5-Hydroxymethyl-2-furancarboxylic acid

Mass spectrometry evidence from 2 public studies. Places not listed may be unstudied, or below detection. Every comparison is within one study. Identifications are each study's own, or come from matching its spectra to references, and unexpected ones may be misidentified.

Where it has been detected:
* jejunum lumen (Homo sapiens) [1 study]
* blood serum (Mus musculus) [1 study]
* blood serum (Mus musculus with Bacteroides thetaiotaomicron with Collinsella aerofaciens with Eubacterium rectale with Parabacteroides distasonis with Edwardsiella tarda) [1 study]
* blood serum (Mus musculus with Bacteroides thetaiotaomicron with Collinsella aerofaciens with Eubacterium rectale with Parabacteroides distasonis with Edwardsiella tarda with Clostridium sporogenes) [1 study]
* blood serum (Mus musculus with Bacteroides thetaiotaomicron) [1 study]
* blood serum (Mus musculus with Clostridium sporogenes) [1 study]
* blood serum (Mus musculus with Anaerostipes sp.) [1 study]
* blood serum (Mus musculus with Citrobacter portucalensis) [1 study]
* urine (Mus musculus) [1 study]
* urine (Mus musculus with Bacteroides thetaiotaomicron with Collinsella aerofaciens with Eubacterium rectale with Parabacteroides distasonis with Edwardsiella tarda) [1 study]
* urine (Mus musculus with Bacteroides thetaiotaomicron with Collinsella aerofaciens with Eubacterium rectale with Parabacteroides distasonis with Edwardsiella tarda with Clostridium sporogenes) [1 study]
* urine (Mus musculus with Bacteroides thetaiotaomicron) [1 study]
* urine (Mus musculus with Clostridium sporogenes) [1 study]
* urine (Mus musculus with Anaerostipes sp.) [1 study]
* urine (Mus musculus with Citrobacter portucalensis) [1 study]
* cecal contents (Mus musculus with Bacteroides thetaiotaomicron) [1 study]
* cecal contents (Mus musculus with Clostridium sporogenes) [1 study]
* cecal contents (Mus musculus with Citrobacter portucalensis) [1 study]
* feces (Mus musculus with Bacteroides thetaiotaomicron) [1 study]
* feces (Mus musculus with Clostridium sporogenes) [1 study]
* feces (Mus musculus with Anaerostipes sp.) [1 study]
* feces (Mus musculus with Citrobacter portucalensis) [1 study]

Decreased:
* cecal contents of adult male Swiss Webster mice | Clostridium sporogenes mono-colonization vs germ-free | 1.9x (n=4)
* feces of adult male Swiss Webster mice | Anaerostipes sp. mono-colonization vs germ-free | 3.6x (n=8)